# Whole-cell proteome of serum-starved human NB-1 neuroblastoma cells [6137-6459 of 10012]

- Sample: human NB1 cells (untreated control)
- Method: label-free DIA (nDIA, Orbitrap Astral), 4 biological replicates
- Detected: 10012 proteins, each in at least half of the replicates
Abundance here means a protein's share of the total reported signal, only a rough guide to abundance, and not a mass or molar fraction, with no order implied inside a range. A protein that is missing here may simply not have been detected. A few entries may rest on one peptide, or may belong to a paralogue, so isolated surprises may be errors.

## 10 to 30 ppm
gene name	name
AAGAB	Alpha- and gamma-adaptin-binding protein p34
ABL1	Tyrosine-protein kinase ABL1
ACTR8	Actin-related protein 8
ADCY6	Adenylate cyclase type 6
ADGB	Androglobin
ADGRL2	Adhesion G protein-coupled receptor L2
ALG10	Dol-P-Glc:Glc(2)Man(9)GlcNAc(2)-PP-Dol alpha-1,2-glucosyltransferase
ALS2	Alsin
ANKRD13D	Ankyrin repeat domain-containing protein 13D
APOBEC3F	DNA dC->dU-editing enzyme APOBEC-3F
ARL5B	ADP-ribosylation factor-like protein 5B
ARNT	Aryl hydrocarbon receptor nuclear translocator
ASCL1	Achaete-scute homolog 1
ATG2A	Autophagy-related protein 2 homolog A
ATP13A3	Polyamine-transporting ATPase 13A3
ATRN	Attractin
B4GALT7	Beta-1,4-galactosyltransferase 7
BAZ2B	Bromodomain adjacent to zinc finger domain protein 2B
BRAF	Serine/threonine-protein kinase B-raf
BRWD3	Bromodomain and WD repeat-containing protein 3
BTN2A1	Butyrophilin subfamily 2 member A1
C10orf67	Uncharacterized protein C10orf67, mitochondrial
C2CD2L	Phospholipid transfer protein C2CD2L
CALCOCO2	Calcium-binding and coiled-coil domain-containing protein 2
CBFA2T3	Protein CBFA2T3
CCNDBP1	Cyclin-D1-binding protein 1
CDK5RAP2	CDK5 regulatory subunit-associated protein 2
CENPU	Centromere protein U
CEP192	Centrosomal protein of 192 kDa
CHCHD10	Coiled-coil-helix-coiled-coil-helix domain-containing protein 10, mitochondrial
CIRBP-AS1	Putative uncharacterized protein CIRBP-AS1
CLCN4	H(+)/Cl(-) exchange transporter 4
CLK2	Dual specificity protein kinase CLK2
CNNM3	Metal transporter CNNM3
COLGALT2	Procollagen galactosyltransferase 2
COQ8B	Atypical kinase COQ8B, mitochondrial
CORO2B	Coronin-2B
DCAF16	DDB1- and CUL4-associated factor 16
DCP1B	mRNA-decapping enzyme 1B
DENND10	DENN domain-containing protein 10
DHX34	Probable ATP-dependent RNA helicase DHX34
DIP2C	Disco-interacting protein 2 homolog C
DNA2	DNA replication ATP-dependent helicase/nuclease DNA2
DNAJC16	DnaJ homolog subfamily C member 16
DPY19L1	Protein C-mannosyl-transferase DPY19L1
DVL1	Segment polarity protein dishevelled homolog DVL-1
EAPP	E2F-associated phosphoprotein
EDRF1	Erythroid differentiation-related factor 1
EFCAB3	EF-hand calcium-binding domain-containing protein 3
FAM118B	Protein FAM118B
FAM167A	Protein FAM167A
FAM168A	Protein FAM168A
FAS	Tumor necrosis factor receptor superfamily member 6
FBLN1	Fibulin-1
FIG4	Polyphosphoinositide phosphatase
FLYWCH1	FLYWCH-type zinc finger-containing protein 1
GKAP1	G kinase-anchoring protein 1
GRB10	Growth factor receptor-bound protein 10
GRPEL2	GrpE protein homolog 2, mitochondrial
GTF2H5	General transcription factor IIH subunit 5
HDAC8	Histone deacetylase 8
HEG1	Protein HEG homolog 1
IFRD2	Interferon-related developmental regulator 2
IQSEC2	IQ motif and SEC7 domain-containing protein 2
ITFG2	KICSTOR complex protein ITFG2
ITPKC	Inositol-trisphosphate 3-kinase C
JADE1	Protein Jade-1
JAK1	Tyrosine-protein kinase JAK1
JAK2	Tyrosine-protein kinase JAK2
JMJD1C	Probable JmjC domain-containing histone demethylation protein 2C
JMJD8	JmjC domain-containing protein 8
JPH1	Junctophilin-1
KAT14	Cysteine-rich protein 2-binding protein
KBTBD4	Kelch repeat and BTB domain-containing protein 4
KBTBD7	Kelch repeat and BTB domain-containing protein 7
KCTD5	BTB/POZ domain-containing protein KCTD5
KDM5A	Lysine-specific demethylase 5A
KIAA1671	Uncharacterized protein KIAA1671
LONP2	Lon protease homolog 2, peroxisomal
LRCH2	Leucine-rich repeat and calponin homology domain-containing protein 2
LRCH3	DISP complex protein LRCH3
LRIF1	Ligand-dependent nuclear receptor-interacting factor 1
LRRC58	Leucine-rich repeat-containing protein 58
LYRM2	LYR motif-containing protein 2
MAGI1	Membrane-associated guanylate kinase, WW and PDZ domain-containing protein 1
MANSC1	MANSC domain-containing protein 1
MAPK9	Mitogen-activated protein kinase 9
MBD4	Methyl-CpG-binding domain protein 4
MBNL2	Muscleblind-like protein 2
MCOLN1	Mucolipin-1
MED13	Mediator of RNA polymerase II transcription subunit 13
MEIS1	Homeobox protein Meis1
MIEF1	Mitochondrial dynamics protein MIEF1
MKLN1	Muskelin
MOB2	MOB kinase activator 2
MRC2	C-type mannose receptor 2
MRPL52	Large ribosomal subunit protein mL52
MTM1	Myotubularin
MVB12B	Multivesicular body subunit 12B
NAAA	N-acylethanolamine-hydrolyzing acid amidase
NANP	N-acylneuraminate-9-phosphatase
NCKAP5L	Nck-associated protein 5-like
NCOA2	Nuclear receptor coactivator 2
NDRG4	Protein NDRG4
NEK1	Serine/threonine-protein kinase Nek1
NEK3	Serine/threonine-protein kinase Nek3
NFX1	Transcriptional repressor NF-X1
NHERF2	Na(+)/H(+) exchange regulatory cofactor NHE-RF2
NKTR	NK-tumor recognition protein
NME6	Nucleoside diphosphate kinase 6
NOL12	Nucleolar protein 12
NOS1	Nitric oxide synthase 1
OAS3	2'-5'-oligoadenylate synthase 3
PAM	Peptidyl-glycine alpha-amidating monooxygenase
PANK2	Pantothenate kinase 2, mitochondrial
PAPOLG	Poly(A) polymerase gamma
PAXIP1	PAX-interacting protein 1
PBX1	Pre-B-cell leukemia transcription factor 1
PCGF1	Polycomb group RING finger protein 1
PHLDA1	Pleckstrin homology-like domain family A member 1
PHYHIPL	Phytanoyl-CoA hydroxylase-interacting protein-like
PIAS1	E3 SUMO-protein ligase PIAS1
PIGG	GPI ethanolamine phosphate transferase 2, catalytic subunit
PIK3R1	Phosphatidylinositol 3-kinase regulatory subunit alpha
PLEKHG3	Pleckstrin homology domain-containing family G member 3
PMM1	Phosphomannomutase 1
PNMA2	Paraneoplastic antigen Ma2
POLE2	DNA polymerase epsilon subunit 2
POLG	DNA polymerase subunit gamma-1
PPP2R5B	Serine/threonine-protein phosphatase 2A 56 kDa regulatory subunit beta isoform
PRPF40B	Pre-mRNA-processing factor 40 homolog B
PRR3	Proline-rich protein 3
PSMC3IP	Homologous-pairing protein 2 homolog
PTPRR	Receptor-type tyrosine-protein phosphatase R
PUS7L	Pseudouridylate synthase PUS7L
QSER1	Glutamine and serine-rich protein 1
RAB28	Ras-related protein Rab-28
RAD51AP1	RAD51-associated protein 1
RBM45	RNA-binding protein 45
RCOR2	REST corepressor 2
RFX3	Transcription factor RFX3
RGS4	Regulator of G-protein signaling 4
RIPK2	Receptor-interacting serine/threonine-protein kinase 2
RMDN2	Regulator of microtubule dynamics protein 2
RMI1	RecQ-mediated genome instability protein 1
RNASEL	2-5A-dependent ribonuclease
RNF14	E3 ubiquitin-protein ligase RNF14
RNF41	E3 ubiquitin-protein ligase NRDP1
RSPRY1	RING finger and SPRY domain-containing protein 1
SATB2	DNA-binding protein SATB2
SCAPER	S phase cyclin A-associated protein in the endoplasmic reticulum
SECISBP2L	Selenocysteine insertion sequence-binding protein 2-like
SFXN2	Sideroflexin-2
SH3RF1	E3 ubiquitin-protein ligase SH3RF1
SLC26A6	Solute carrier family 26 member 6
SLC30A6	Zinc transporter 6
SLC8A1	Sodium/calcium exchanger 1
SMAD3	Mothers against decapentaplegic homolog 3
SMARCAL1	SWI/SNF-related matrix-associated actin-dependent regulator of chromatin subfamily A-like protein 1
SMPDL3B	Acid sphingomyelinase-like phosphodiesterase 3b
SMUG1	Single-strand selective monofunctional uracil DNA glycosylase
SNX14	Sorting nexin-14
SPATS2L	SPATS2-like protein
SPINDOC	Spindlin interactor and repressor of chromatin-binding protein
SPPL2B	Signal peptide peptidase-like 2B
STXBP4	Syntaxin-binding protein 4
SYS1	Protein SYS1 homolog
TAF10	Transcription initiation factor TFIID subunit 10
TAF1C	TATA box-binding protein-associated factor RNA polymerase I subunit C
TAF1L	Transcription initiation factor TFIID subunit 1-like
TAF5	Transcription initiation factor TFIID subunit 5
TAPT1	Transmembrane anterior posterior transformation protein 1 homolog
TEFM	Transcription elongation factor, mitochondrial
THAP12	52 kDa repressor of the inhibitor of the protein kinase
TLK1	Serine/threonine-protein kinase tousled-like 1
TMEM175	Endosomal/lysosomal proton channel TMEM175
TMEM181	Transmembrane protein 181
TMEM259	Membralin
TNIK	TRAF2 and NCK-interacting protein kinase
TOMM40L	Mitochondrial import receptor subunit TOM40B
TPRG1L	Tumor protein p63-regulated gene 1-like protein
TPRN	Taperin
TPST1	Protein-tyrosine sulfotransferase 1
TRAPPC9	Trafficking protein particle complex subunit 9
TRIM21	E3 ubiquitin-protein ligase TRIM21
TRPM4	Transient receptor potential cation channel subfamily M member 4
TSPAN3	Tetraspanin-3
TTC21B	Tetratricopeptide repeat protein 21B
TTPAL	Alpha-tocopherol transfer protein-like
TUSC2	Tumor suppressor candidate 2
TUT4	Terminal uridylyltransferase 4
TUT7	Terminal uridylyltransferase 7
UBIAD1	UbiA prenyltransferase domain-containing protein 1
UBR3	E3 ubiquitin-protein ligase UBR3
UGT8	2-hydroxyacylsphingosine 1-beta-galactosyltransferase
UIMC1	BRCA1-A complex subunit RAP80
USP28	Ubiquitin carboxyl-terminal hydrolase 28
USP46	Ubiquitin carboxyl-terminal hydrolase 46
WLS	Protein wntless homolog
WRN	Bifunctional 3'-5' exonuclease/ATP-dependent helicase WRN
ZBTB40	Zinc finger and BTB domain-containing protein 40
ZFC3H1	Zinc finger C3H1 domain-containing protein
ZNF511	Zinc finger protein 511

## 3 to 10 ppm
symbol	description
ACP6	Lysophosphatidic acid phosphatase type 6
ADARB1	Double-stranded RNA-specific editase 1
AGA	N(4)-(beta-N-acetylglucosaminyl)-L-asparaginase
ALKBH7	Alpha-ketoglutarate-dependent dioxygenase alkB homolog 7, mitochondrial
APBB2	Amyloid beta precursor protein binding family B member 2
ATF6	Cyclic AMP-dependent transcription factor ATF-6 alpha
ATRIP	ATR-interacting protein
CAAP1	Caspase activity and apoptosis inhibitor 1
CASP8	Caspase-8
CDC7	Cell division cycle 7-related protein kinase
CDCA2	Cell division cycle-associated protein 2
CEP78	Centrosomal protein of 78 kDa
CHCHD5	Coiled-coil-helix-coiled-coil-helix domain-containing protein 5
CPE	Carboxypeptidase E
CXXC5	CXXC-type zinc finger protein 5
DDX43	Probable ATP-dependent RNA helicase DDX43
DENND4A	C-myc promoter-binding protein
DLG5	Disks large homolog 5
DNAJB2	DnaJ homolog subfamily B member 2
DNAJC12	DnaJ homolog subfamily C member 12
DPCD	Protein DPCD
DPY19L3	Protein C-mannosyl-transferase DPY19L3
ETFDH	Electron transfer flavoprotein-ubiquinone oxidoreductase, mitochondrial
F10	Coagulation factor X
GAS2L1	GAS2-like protein 1
GPRC5C	G-protein coupled receptor family C group 5 member C
GSTA4	Glutathione S-transferase A4
GTF3C6	General transcription factor 3C polypeptide 6
H6PD	GDH/6PGL endoplasmic bifunctional protein
HELZ2	3'-5' exoribonuclease HELZ2
HOXA7	Homeobox protein Hox-A7
HPS3	BLOC-2 complex member HPS3
IFI27L2	Interferon alpha-inducible protein 27-like protein 2
IFT122	Intraflagellar transport protein 122 homolog
IFT140	Intraflagellar transport protein 140 homolog
INPP5A	Inositol polyphosphate-5-phosphatase A
IRS2	Insulin receptor substrate 2
ITGA11	Integrin alpha-11
ITGA7	Integrin alpha-7
ITPKB	Inositol-trisphosphate 3-kinase B
KLHDC4	Kelch domain-containing protein 4
KLHL13	Kelch-like protein 13
KXD1	KxDL motif-containing protein 1
MAB21L2	Protein mab-21-like 2
MED6	Mediator of RNA polymerase II transcription subunit 6
MEF2C	Myocyte-specific enhancer factor 2C
MMACHC	Cyanocobalamin reductase / alkylcobalamin dealkylase
MRGBP	MRG/MORF4L-binding protein
MRM1	rRNA methyltransferase 1, mitochondrial
MRPL54	Large ribosomal subunit protein mL54
MRS2	Magnesium transporter MRS2 homolog, mitochondrial
MTFMT	Methionyl-tRNA formyltransferase, mitochondrial
MTG2	Mitochondrial ribosome-associated GTPase 2
MTHFR	Methylenetetrahydrofolate reductase (NADPH)
MTMR10	Myotubularin-related protein 10
MTMR12	Myotubularin-related protein 12
MYOM2	Myomesin-2
NADSYN1	Glutamine-dependent NAD(+) synthetase
NBEAL1	Neurobeachin-like protein 1
NDUFAF6	NADH dehydrogenase (ubiquinone) complex I, assembly factor 6
NFXL1	NF-X1-type zinc finger protein NFXL1
NLGN4Y	Neuroligin-4, Y-linked
NOVA2	RNA-binding protein Nova-2
PANK3	Pantothenate kinase 3
PARP9	Protein mono-ADP-ribosyltransferase PARP9
PDZRN3	E3 ubiquitin-protein ligase PDZRN3
PFKFB3	6-phosphofructo-2-kinase/fructose-2,6-bisphosphatase 3
PHC1	Polyhomeotic-like protein 1
POT1	Protection of telomeres protein 1
POTEI	POTE ankyrin domain family member I
PSTPIP1	Proline-serine-threonine phosphatase-interacting protein 1
PTP4A1	Protein tyrosine phosphatase type IVA 1
PUS3	tRNA pseudouridine(38/39) synthase
RCCD1	RCC1 domain-containing protein 1
RELL1	RELT-like protein 1
RNF169	E3 ubiquitin-protein ligase RNF169
RPS6KB2	Ribosomal protein S6 kinase beta-2
SAP30	Histone deacetylase complex subunit SAP30
SEPSECS	O-phosphoseryl-tRNA(Sec) selenium transferase
SH2D3C	SH2 domain-containing protein 3C
SH3PXD2A	SH3 and PX domain-containing protein 2A
SIDT2	SID1 transmembrane family member 2
SIKE1	Suppressor of IKBKE 1
SLC12A5	Solute carrier family 12 member 5
SLC17A5	Sialin
SLC38A10	Solute carrier family 38 member 10
SNAP47	Synaptosomal-associated protein 47
ST7	Suppressor of tumorigenicity 7 protein
STMN3	Stathmin-3
SUSD5	Sushi domain-containing protein 5
TAF5L	TAF5-like RNA polymerase II p300/CBP-associated factor-associated factor 65 kDa subunit 5L
TBC1D22B	TBC1 domain family member 22B
TEDC1	Tubulin epsilon and delta complex protein 1
TEX261	Protein TEX261
TMEM135	Transmembrane protein 135
TMEM177	Transmembrane protein 177
TMEM184C	Transmembrane protein 184C
TMEM87B	Transmembrane protein 87B
TOR2A	Torsin-2A
TPPP	Tubulin polymerization-promoting protein
TRAF3IP3	TRAF3-interacting JNK-activating modulator
TREX1	Three-prime repair exonuclease 1
TRPS1	Zinc finger transcription factor Trps1
TSPAN9	Tetraspanin-9
TUBGCP5	Gamma-tubulin complex component 5
TUFT1	Tuftelin
TYW1	S-adenosyl-L-methionine-dependent tRNA 4-demethylwyosine synthase TYW1
UBE3B	Ubiquitin-protein ligase E3B
UBTD2	Ubiquitin domain-containing protein 2
VMA22	Vacuolar ATPase assembly protein VMA22
ZBED1	E3 SUMO-protein ligase ZBED1
ZBTB33	Transcriptional regulator Kaiso
ZCRB1	Zinc finger CCHC-type and RNA-binding motif-containing protein 1
ZDHHC17	Palmitoyltransferase ZDHHC17
ZFHX3	Zinc finger homeobox protein 3
ZFYVE16	Zinc finger FYVE domain-containing protein 16
ZFYVE9	Zinc finger FYVE domain-containing protein 9
ZMYND11	Zinc finger MYND domain-containing protein 11
ZNF644	Zinc finger protein 644
ZNF8	Zinc finger protein 8